Title: Podn – Podocan in Mus musculus

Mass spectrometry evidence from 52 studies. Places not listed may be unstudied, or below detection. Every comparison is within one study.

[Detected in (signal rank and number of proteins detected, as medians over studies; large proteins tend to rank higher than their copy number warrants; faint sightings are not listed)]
* tear fluid  #540 of 1300 (2 studies, 490 to 590)
* superior mesenteric artery  #820 of 2400 (1 study)
* subcutaneous white adipose tissue  #1300 of 6100 (3 studies, 1300 to 1500)
* adipose tissue  #1400 of 6500 (1 study)
* aorta  #1300 of 4400 (3 studies, 970 to 2000)
* subcutaneous adipose tissue  #1700 of 6200 (2 studies, 1200 to 2100)
* mammary xenograft tumor (Homo sapiens with Mus musculus)  #1900 of 8100 (1 study)
* tendon  #1500 of 3600 (1 study)
* sciatic nerve  #2000 of 6400 (5 studies, 1900 to 2800)
* cerebrospinal fluid  #1200 of 2100 (2 studies, 900 to 1400)
* left atrium  #2000 of 5300 (2 studies, 1900 to 2100)
* gonadal adipose tissue  #2200 of 6400 (1 study)
* right atrium  #2100 of 5500 (2 studies, 1900 to 2400)
* skin  #2200 of 5400 (2 studies, 380 to 4000)
* paw skin  #2700 of 6900 (2 studies, 2600 to 2900)
* visceral adipose tissue  #2600 of 6300 (2 studies, 2400 to 2800)
* brown adipose tissue  #2500 of 6000 (5 studies, 800 to 4200)
* thoracic aorta  #2900 of 7900 (1 study)
* quadriceps muscle  #2200 of 4000 (1 study)
* muscle-tendon junction  #2100 of 3400 (1 study)
* epididymal white adipose tissue  #2900 of 6200 (3 studies, 1900 to 3300)
* lung fibroblasts  #3100 of 7100 (1 study)
* soleus muscle  #2700 of 4800 (3 studies, 2200 to 3000)
* large intestine  #3900 of 7300 (1 study)
* diaphragm  #3600 of 6100 (1 study)
* lung  #4100 of 7900 (7 studies, 2600 to 5100)
* stomach  #4200 of 7700 (2 studies, 4000 to 4300)
* colon  #4000 of 6800 (2 studies, 2900 to 5000)
* skeletal muscle  #3900 of 6100 (2 studies, 2000 to 5800)
* small intestine  #4600 of 6900 (1 study)
* dorsal root ganglion  #5000 of 7900 (3 studies, 3700 to 6100)

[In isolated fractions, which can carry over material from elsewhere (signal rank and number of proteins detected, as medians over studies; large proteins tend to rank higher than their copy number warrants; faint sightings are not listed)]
* brain endothelial cells, extracellular vesicles  #900 of 4900 (1 study)

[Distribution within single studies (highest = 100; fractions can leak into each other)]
* left atrium 100, right atrium 94, right ventricle 1
* subcutaneous white adipose tissue 100, gonadal adipose tissue 46, skeletal muscle 46, heart 24, down to spleen 13
* sciatic nerve 100, paw skin 63, dorsal root ganglion 25

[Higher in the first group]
* 32 °C vs 37 °C, both in 350 mOsm/l medium, in quiescent primary lung fibroblasts from mice, grown to confluence in culture: 2.7× (n=2)
* smooth muscle-specific LRP1 knockout vs wild type, in superior mesenteric artery of 14-week-old mice: 1.8× (n=4)

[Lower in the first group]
* wild-type Citrobacter rodentium infection vs uninfected, in intestinal epithelial cells isolated from the colon of mice: 2.4× (n=2)
* spared nerve injury vs sham surgery, 7 days after, in sciatic nerve of 4-week-old female mice: 1.6× (n=6)
* high-fat diet vs control diet, in subcutaneous white adipose tissue of adult male C57BL/6 mice: 2.2× (n=6)
* high-fat diet in low responders vs control diet, in subcutaneous white adipose tissue of adult male C57BL/6 mice: 2.3× (n=5)
* cold (5 °C) vs thermoneutral (30 °C), 3 weeks, in subcutaneous white adipose tissue of male C57BL/6J mice: 1.8× (n=5)
* female vs male, in young mice, in tear fluid of C57BL/6 mice: 2.1× (n=9)
* 5% protein vs 20% protein diet, both high-carbohydrate, wild type, in white adipose tissue of mice: 1.7× (n=4)

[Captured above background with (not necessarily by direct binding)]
* B2 SINE 5' fragment RNA pull-down vs biotin-only pull-down, in sciatic nerve axoplasm of mice, pulled down with biotinylated RNA: 2.8× (n=3)

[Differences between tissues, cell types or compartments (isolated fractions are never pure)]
* left atrium vs left ventricle, in heart tissue of mice: quantified only in left atrium (n=3)
* right atrium vs right ventricle, in heart tissue of mice: 54× higher (n=3)